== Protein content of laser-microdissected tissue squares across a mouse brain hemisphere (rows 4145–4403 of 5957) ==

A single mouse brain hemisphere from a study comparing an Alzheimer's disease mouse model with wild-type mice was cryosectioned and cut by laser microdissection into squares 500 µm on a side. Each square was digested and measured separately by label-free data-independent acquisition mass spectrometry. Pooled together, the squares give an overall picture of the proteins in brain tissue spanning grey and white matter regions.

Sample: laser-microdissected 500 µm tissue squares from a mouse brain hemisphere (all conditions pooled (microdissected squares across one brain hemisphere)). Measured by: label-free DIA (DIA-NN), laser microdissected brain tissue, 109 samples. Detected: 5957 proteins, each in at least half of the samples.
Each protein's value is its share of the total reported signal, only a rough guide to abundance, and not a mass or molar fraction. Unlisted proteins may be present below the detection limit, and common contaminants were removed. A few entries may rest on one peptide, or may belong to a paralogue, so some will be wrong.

4145. Mrps11 (Small ribosomal subunit protein uS11m) | 21 ppm
4146. Trmt10c (tRNA methyltransferase 10 homolog C) | 21 ppm
4147. Entpd1 (Ectonucleoside triphosphate diphosphohydrolase 1) | 21 ppm
4148. Clptm1 (Putative lipid scramblase CLPTM1) | 21 ppm
4149. Cx3cl1 (Fractalkine) | 21 ppm
4150. Cdk14 (Cyclin-dependent kinase 14) | 21 ppm
4151. Vps9d1 (VPS9 domain-containing protein 1) | 21 ppm
4152. Elac2 (Zinc phosphodiesterase ELAC protein 2) | 21 ppm
4153. Ttc27 (Tetratricopeptide repeat protein 27) | 21 ppm
4154. Pnpt1 (Polyribonucleotide nucleotidyltransferase 1, mitochondrial) | 21 ppm
4155. Fgf1 (Fibroblast growth factor 1) | 21 ppm
4156. Tmod3 (Tropomodulin-3) | 21 ppm
4157. Gstt3 (Glutathione S-transferase theta-3) | 21 ppm
4158. Qrich1 (Transcriptional regulator QRICH1) | 21 ppm
4159. Irf2bp1 (Interferon regulatory factor 2-binding protein 1) | 21 ppm
4160. Agt (Angiotensinogen) | 21 ppm
4161. Clic5 (Chloride intracellular channel protein 5) | 21 ppm
4162. Cpsf7 (Cleavage and polyadenylation specificity factor subunit 7) | 21 ppm
4163. Fubp3 (Far upstream element (FUSE)-binding protein 3) | 21 ppm
4164. Kcnj11 (ATP-sensitive inward rectifier potassium channel 11) | 21 ppm
4165. Sv2c (Synaptic vesicle glycoprotein 2C) | 21 ppm
4166. Uevld (Ubiquitin-conjugating enzyme E2 variant 3) | 21 ppm
4167. Epha5 (Ephrin type-A receptor 5) | 21 ppm
4168. Fbxl18 (F-box and leucine-rich repeat protein 18) | 21 ppm
4169. Tor1a (Torsin-1A) | 21 ppm
4170. Dab1 (Disabled homolog 1) | 21 ppm
4171. Tamm41 (Phosphatidate cytidylyltransferase, mitochondrial) | 21 ppm
4172. Efnb1 (Ephrin-B1) | 21 ppm
4173. Wdr18 (WD repeat-containing protein 18) | 21 ppm
4174. Kdsr (3-ketodihydrosphingosine reductase) | 21 ppm
4175. Rps6ka5 (Ribosomal protein S6 kinase alpha-5) | 21 ppm
4176. Htatsf1 (17S U2 SnRNP complex component HTATSF1) | 21 ppm
4177. Ppp1r14a (Protein phosphatase 1 regulatory subunit 14A) | 21 ppm
4178. Cpsf3 (Cleavage and polyadenylation specificity factor subunit 3) | 21 ppm
4179. Rad23a (UV excision repair protein RAD23 homolog A) | 21 ppm
4180. Hdhd5 (Haloacid dehalogenase-like hydrolase domain-containing 5) | 21 ppm
4181. Cfap20 (Cilia- and flagella-associated protein 20) | 21 ppm
4182. Ncoa5 (Nuclear receptor coactivator 5) | 21 ppm
4183. Fkbp15 (FK506-binding protein 15) | 21 ppm
4184. Astn2 (Astrotactin-2) | 21 ppm
4185. Abhd5 (1-acylglycerol-3-phosphate O-acyltransferase ABHD5) | 21 ppm
4186. Lhpp (Phospholysine phosphohistidine inorganic pyrophosphate phosphatase) | 21 ppm
4187. Rasgrp2 (RAS guanyl-releasing protein 2) | 21 ppm
4188. Ikbkb (Inhibitor of nuclear factor kappa-B kinase subunit beta) | 21 ppm
4189. Mrpl17 (Large ribosomal subunit protein bL17m) | 21 ppm
4190. Mtm1 (Myotubularin) | 20 ppm
4191. Txndc15 (Thioredoxin domain-containing protein 15) | 20 ppm
4192. Tp53bp1 (TP53-binding protein 1) | 20 ppm
4193. Pelp1 (Proline-, glutamic acid- and leucine-rich protein 1) | 20 ppm
4194. Lipa (Lysosomal acid lipase/cholesteryl ester hydrolase) | 20 ppm
4195. Pid1 (PTB-containing, cubilin and LRP1-interacting protein) | 20 ppm
4196. Luzp1 (Leucine zipper protein 1) | 20 ppm
4197. Ndufaf7 (Protein arginine methyltransferase NDUFAF7, mitochondrial) | 20 ppm
4198. Slc25a20 (Mitochondrial carnitine/acylcarnitine carrier protein) | 20 ppm
4199. Srpk1 (SRSF protein kinase 1) | 20 ppm
4200. Fam81a (Protein FAM81A) | 20 ppm
4201. Elfn1 (Protein ELFN1) | 20 ppm
4202. Bok (Bcl-2-related ovarian killer protein) | 20 ppm
4203. Snrpb2 (U2 small nuclear ribonucleoprotein B'') | 20 ppm
4204. Psmf1 (Proteasome inhibitor PI31 subunit) | 20 ppm
4205. Dnajc3 (DnaJ homolog subfamily C member 3) | 20 ppm
4206. Cnnm2 (Metal transporter CNNM2) | 20 ppm
4207. Pacc1 (Proton-activated chloride channel) | 20 ppm
4208. Mavs (Mitochondrial antiviral-signaling protein) | 20 ppm
4209. Casq2 (Calsequestrin-2) | 20 ppm
4210. Yme1l1 (ATP-dependent zinc metalloprotease YME1L1) | 20 ppm
4211. Letmd1 (LETM1 domain-containing protein 1) | 20 ppm
4212. Crebbp (Histone lysine acetyltransferase CREBBP) | 20 ppm
4213. Znf512 (Zinc finger protein 512) | 20 ppm
4214. Csmd2 (CUB and Sushi multiple domains 2) | 20 ppm
4215. Paox (Peroxisomal N(1)-acetyl-spermine/spermidine oxidase) | 20 ppm
4216. Fbxo21 (F-box only protein 21) | 20 ppm
4217. Grm4 (Metabotropic glutamate receptor 4) | 20 ppm
4218. Kdm3b (Lysine-specific demethylase 3B) | 20 ppm
4219. Tmem87a (Transmembrane protein 87A) | 20 ppm
4220. Cpsf6 (Cleavage and polyadenylation specificity factor subunit 6) | 20 ppm
4221. U2surp (U2 snRNP-associated SURP motif-containing protein) | 20 ppm
4222. Mthfd2l (Bifunctional methylenetetrahydrofolate dehydrogenase/cyclohydrolase 2, mitochondrial) | 20 ppm
4223. Nubpl (Iron-sulfur cluster transfer protein NUBPL) | 20 ppm
4224. Abcb10 (ATP-binding cassette sub-family B member 10, mitochondrial) | 20 ppm
4225. Bcl2l13 (Bcl-2-like protein 13) | 20 ppm
4226. Sema4b (Semaphorin-4B) | 20 ppm
4227. Bsdc1 (BSD domain-containing protein 1) | 20 ppm
4228. Nudt8 (Mitochondrial coenzyme A diphosphatase NUDT8) | 20 ppm
4229. Acot8 (Acyl-coenzyme A thioesterase 8) | 20 ppm
4230. Fyttd1 (UAP56-interacting factor) | 20 ppm
4231. Lrrc8d (Volume-regulated anion channel subunit LRRC8D) | 20 ppm
4232. Golgb1 (Golgi autoantigen, golgin subfamily b, macrogolgin 1) | 20 ppm
4233. Pacsin3 (Protein kinase C and casein kinase II substrate protein 3) | 20 ppm
4234. Arhgap17 (Rho GTPase-activating protein 17) | 20 ppm
4235. Wdr17 (WD repeat domain 17) | 20 ppm
4236. Kpna2 (Importin subunit alpha-1) | 20 ppm
4237. Timm22 (Mitochondrial import inner membrane translocase subunit Tim22) | 20 ppm
4238. Vmp1 (Vacuole membrane protein 1) | 20 ppm
4239. Stx4 (Syntaxin-4) | 20 ppm
4240. Ddah2 (Putative hydrolase DDAH2) | 20 ppm
4241. Ppp1r8 (Nuclear inhibitor of protein phosphatase 1) | 20 ppm
4242. Otud7a (OTU domain-containing protein 7A) | 20 ppm
4243. Sars2 (Serine--tRNA ligase, mitochondrial) | 20 ppm
4244. Rrp12 (RRP12-like protein) | 20 ppm
4245. Pde9a (High affinity cGMP-specific 3',5'-cyclic phosphodiesterase 9A) | 20 ppm
4246. Dennd5b (DENN domain-containing protein 5B) | 20 ppm
4247. Dgkd (Diacylglycerol kinase delta) | 20 ppm
4248. Nudt10/Nudt11 (Diphosphoinositol polyphosphate phosphohydrolase 3-alpha) | 20 ppm
4249. Psmg2 (Proteasome assembly chaperone 2) | 20 ppm
4250. Tmem132e (Transmembrane protein 132E) | 20 ppm
4251. Cdk17 (Cyclin-dependent kinase 17) | 20 ppm
4252. Gnl3l (Guanine nucleotide-binding protein-like 3-like protein) | 20 ppm
4253. Zwint (Outer kinetochore KNL1 complex subunit ZWINT) | 20 ppm
4254. Rprd2 (Regulation of nuclear pre-mRNA domain-containing protein 2) | 20 ppm
4255. Sec61a1 (Protein transport protein Sec61 subunit alpha isoform 1) | 20 ppm
4256. Sema4d (Semaphorin-4D) | 20 ppm
4257. Entpd5 (Ectonucleoside triphosphate diphosphohydrolase 5) | 20 ppm
4258. Ccdc28a (Coiled-coil domain-containing 28A) | 20 ppm
4259. Mtmr6 (Phosphatidylinositol-3,5-bisphosphate 3-phosphatase MTMR6) | 20 ppm
4260. Nenf (Neudesin) | 20 ppm
4261. Grid2 (Glutamate receptor ionotropic, delta-2) | 20 ppm
4262. Rnf25 (E3 ubiquitin-protein ligase RNF25) | 20 ppm
4263. Pcdhgc3 (Protocadherin gamma C3) | 20 ppm
4264. Pbxip1 (Pre-B-cell leukemia transcription factor-interacting protein 1) | 20 ppm
4265. Sntb1 (Beta-1-syntrophin) | 19 ppm
4266. Raly (RNA-binding protein Raly) | 19 ppm
4267. Bbs2 (BBSome complex member BBS2) | 19 ppm
4268. Naa35 (N-alpha-acetyltransferase 35, NatC auxiliary subunit) | 19 ppm
4269. Ctu2 (Cytoplasmic tRNA 2-thiolation protein 2) | 19 ppm
4270. Spon1 (Spondin-1) | 19 ppm
4271. Slc25a40 (Mitochondrial glutathione transporter SLC25A40) | 19 ppm
4272. Urm1 (Ubiquitin-related modifier 1) | 19 ppm
4273. Plscr3 (Phospholipid scramblase 3) | 19 ppm
4274. Osbpl11 (Oxysterol-binding protein-related protein 11) | 19 ppm
4275. Ophn1 (Oligophrenin-1) | 19 ppm
4276. Fhit (Bis(5'-adenosyl)-triphosphatase) | 19 ppm
4277. Fnbp1l (Formin-binding protein 1-like) | 19 ppm
4278. Larp4b (La-related protein 4B) | 19 ppm
4279. Ipo11 (Importin-11) | 19 ppm
4280. Lamtor4 (Ragulator complex protein LAMTOR4) | 19 ppm
4281. Kpna4 (Importin subunit alpha-3) | 19 ppm
4282. Dop1b (Protein DOP1B) | 19 ppm
4283. Pnck (Calcium/calmodulin-dependent protein kinase type 1B) | 19 ppm
4284. Msh2 (DNA mismatch repair protein Msh2) | 19 ppm
4285. Antkmt (Adenine nucleotide translocase lysine N-methyltransferase) | 19 ppm
4286. Elp5 (Elongator complex protein 5) | 19 ppm
4287. Itgb5 (Integrin beta-5) | 19 ppm
4288. Czib (CXXC motif containing zinc binding protein) | 19 ppm
4289. Kctd4 (BTB/POZ domain-containing protein KCTD4) | 19 ppm
4290. Alg10b (Dol-P-Glc:Glc(2)Man(9)GlcNAc(2)-PP-Dol alpha-1,2-glucosyltransferase) | 19 ppm
4291. Gtf3c1 (General transcription factor 3C polypeptide 1) | 19 ppm
4292. Rusf1 (RUS family member 1) | 19 ppm
4293. Slitrk4 (SLIT and NTRK-like protein 4) | 19 ppm
4294. Snx18 (Sorting nexin-18) | 19 ppm
4295. Ryr3 (Ryanodine receptor 3) | 19 ppm
4296. Pabpc4 (Polyadenylate-binding protein) | 19 ppm
4297. Npepl1 (Probable aminopeptidase NPEPL1) | 19 ppm
4298. Heca (Hdc homolog, cell cycle regulator) | 19 ppm
4299. Yjefn3 (YjeF N-terminal domain-containing protein 3) | 19 ppm
4300. Spag1 (Sperm-associated antigen 1) | 19 ppm
4301. Ogfod1 (Prolyl 3-hydroxylase OGFOD1) | 19 ppm
4302. Pcdh9 (Protocadherin 9) | 19 ppm
4303. Heph (Hephaestin) | 19 ppm
4304. Acbd6 (Acyl-CoA-binding domain-containing protein 6) | 19 ppm
4305. Pofut2 (GDP-fucose protein O-fucosyltransferase 2) | 19 ppm
4306. Odr4 (Protein odr-4 homolog) | 19 ppm
4307. Kctd21 (BTB/POZ domain-containing protein KCTD21) | 19 ppm
4308. Rbmxl1 (RNA binding motif protein, X-linked-like-1) | 19 ppm
4309. Nelfb (Negative elongation factor B) | 19 ppm
4310. Psd2 (PH and SEC7 domain-containing protein 2) | 19 ppm
4311. Nup133 (Nuclear pore complex protein Nup133) | 19 ppm
4312. Slc25a24 (Mitochondrial adenyl nucleotide antiporter SLC25A24) | 19 ppm
4313. Dnajc10 (DnaJ homolog subfamily C member 10) | 19 ppm
4314. Abraxas2 (BRISC complex subunit Abraxas 2) | 19 ppm
4315. Sorcs1 (VPS10 domain-containing receptor SorCS1) | 19 ppm
4316. Gabarapl1 (Gamma-aminobutyric acid receptor-associated protein-like 1) | 19 ppm
4317. Cog7 (Conserved oligomeric Golgi complex subunit 7) | 19 ppm
4318. Acp2 (Lysosomal acid phosphatase) | 19 ppm
4319. Cntnap5a (Contactin-associated protein like 5-1) | 19 ppm
4320. Herc3 (Hect domain and RLD 3) | 19 ppm
4321. Chn2 (Beta-chimaerin) | 19 ppm
4322. Smim20 (Small integral membrane protein 20) | 19 ppm
4323. Rragb (Ras-related GTP-binding protein B) | 19 ppm
4324. C9orf72 (Guanine nucleotide exchange factor C9orf72 homolog) | 19 ppm
4325. Cplx3 (Complexin-3) | 19 ppm
4326. Arxes1/Arxes2 (Adipocyte-related X-chromosome expressed sequence 1) | 19 ppm
4327. Gpn1 (GPN-loop GTPase 1) | 19 ppm
4328. Mtpap (Poly(A) RNA polymerase, mitochondrial) | 19 ppm
4329. Mrps22 (Small ribosomal subunit protein mS22) | 19 ppm
4330. Nr2f1 (COUP transcription factor 1) | 19 ppm
4331. Epb41 (Protein 4.1) | 19 ppm
4332. Ppm1g (Protein phosphatase 1G) | 19 ppm
4333. Gabrd (Gamma-aminobutyric acid receptor subunit delta) | 19 ppm
4334. Carmil3 (Capping protein, Arp2/3 and myosin-I linker protein 3) | 19 ppm
4335. Smim12 (Small integral membrane protein 12) | 19 ppm
4336. Stag2 (Cohesin subunit SA-2) | 19 ppm
4337. Cds1 (Phosphatidate cytidylyltransferase 1) | 19 ppm
4338. Bcap29 (B-cell receptor-associated protein 29) | 19 ppm
4339. Cdk5r2 (Cyclin-dependent kinase 5 activator 2) | 19 ppm
4340. Mical1 ([F-actin]-monooxygenase MICAL1) | 18 ppm
4341. Unc5a (Netrin receptor UNC5A) | 18 ppm
4342. Emc7 (Endoplasmic reticulum membrane protein complex subunit 7) | 18 ppm
4343. Pag1 (Phosphoprotein associated with glycosphingolipid-enriched microdomains 1) | 18 ppm
4344. Pmm2 (Phosphomannomutase 2) | 18 ppm
4345. Vezt (Vezatin) | 18 ppm
4346. Jakmip3 (Janus kinase and microtubule-interacting protein 3) | 18 ppm
4347. Ptgs1 (Prostaglandin G/H synthase 1) | 18 ppm
4348. Tbl1xr1 (F-box-like/WD repeat-containing protein TBL1XR1) | 18 ppm
4349. Ankrd28 (Serine/threonine-protein phosphatase 6 regulatory ankyrin repeat subunit A) | 18 ppm
4350. Disp2 (Protein dispatched homolog 2) | 18 ppm
4351. Cpq (Carboxypeptidase Q) | 18 ppm
4352. Selenot (Thioredoxin reductase-like selenoprotein T) | 18 ppm
4353. Klhl9 (Kelch-like protein 9) | 18 ppm
4354. Adcy6 (Adenylate cyclase type 6) | 18 ppm
4355. Spred3 (Sprouty-related, EVH1 domain-containing protein 3) | 18 ppm
4356. Ppig (Peptidyl-prolyl cis-trans isomerase G) | 18 ppm
4357. Rims4 (Regulating synaptic membrane exocytosis protein 4) | 18 ppm
4358. Csl (Citrate synthase) | 18 ppm
4359. Evi2a (Protein EVI2A) | 18 ppm
4360. Ttc5 (Tetratricopeptide repeat protein 5) | 18 ppm
4361. Sumo2 (Small ubiquitin-related modifier 2) | 18 ppm
4362. Ythdf3 (YTH domain-containing family protein 3) | 18 ppm
4363. Dnajb5 (DnaJ homolog subfamily B member 5) | 18 ppm
4364. Tmem63b (Mechanosensitive cation channel TMEM63B) | 18 ppm
4365. Ubac2 (Ubiquitin-associated domain-containing protein 2) | 18 ppm
4366. Emc4 (ER membrane protein complex subunit 4) | 18 ppm
4367. Pcbd1 (Pterin-4-alpha-carbinolamine dehydratase) | 18 ppm
4368. Gmpr2 (GMP reductase 2) | 18 ppm
4369. Hcn3 (Potassium/sodium hyperpolarization-activated cyclic nucleotide-gated channel 3) | 18 ppm
4370. Cacna1c (Voltage-dependent L-type calcium channel subunit alpha-1C) | 18 ppm
4371. Sipa1l2 (Signal-induced proliferation-associated 1-like protein 2) | 18 ppm
4372. Frrs1l (DOMON domain-containing protein FRRS1L) | 18 ppm
4373. Hmgcs2 (Hydroxymethylglutaryl-CoA synthase, mitochondrial) | 18 ppm
4374. Polr2d (DNA-directed RNA polymerase II subunit RPB4) | 18 ppm
4375. Cpne3 (Copine-3) | 18 ppm
4376. Cux1 (Homeobox protein cut-like 1) | 18 ppm
4377. Ulk1 (Serine/threonine-protein kinase ULK1) | 18 ppm
4378. Ift122 (Intraflagellar transport protein 122 homolog) | 18 ppm
4379. Trappc10 (Trafficking protein particle complex subunit 10) | 18 ppm
4380. Plxna3 (Plexin-A3) | 18 ppm
4381. Colgalt1 (Procollagen galactosyltransferase 1) | 18 ppm
4382. Mtcl1 (Microtubule cross-linking factor 1) | 18 ppm
4383. Ube2z (Ubiquitin-conjugating enzyme E2 Z) | 18 ppm
4384. Arhgef18 (Rho guanine nucleotide exchange factor 18) | 18 ppm
4385. Grik5 (Glutamate receptor ionotropic, kainate 5) | 18 ppm
4386. Gprasp2 (G-protein coupled receptor-associated sorting protein 2) | 18 ppm
4387. Nup85 (Nuclear pore complex protein Nup85) | 18 ppm
4388. Guf1 (Translation factor Guf1, mitochondrial) | 18 ppm
4389. Lmcd1 (LIM and cysteine-rich domains protein 1) | 18 ppm
4390. Arhgef1 (Rho guanine nucleotide exchange factor 1) | 18 ppm
4391. Cep41 (Centrosomal protein of 41 kDa) | 18 ppm
4392. Cc2d1b (Coiled-coil and C2 domain-containing protein 1B) | 18 ppm
4393. Atp2c1 (Calcium-transporting ATPase type 2C member 1) | 18 ppm
4394. Ppp1r2 (Protein phosphatase inhibitor 2) | 18 ppm
4395. Supt6h (Transcription elongation factor SPT6) | 18 ppm
4396. Tor2a (Prosalusin) | 18 ppm
4397. Crnkl1 (Crooked neck-like protein 1) | 18 ppm
4398. Sgpl1 (Sphingosine-1-phosphate lyase 1) | 18 ppm
4399. Clec2l (C-type lectin domain family 2 member L) | 18 ppm
4400. Sbf2 (Myotubularin-related protein 13) | 18 ppm
4401. Osbpl7 (Oxysterol-binding protein) | 18 ppm
4402. Bcas2 (Pre-mRNA-splicing factor SPF27) | 18 ppm
4403. Tcaf1 (TRPM8 channel-associated factor 1) | 18 ppm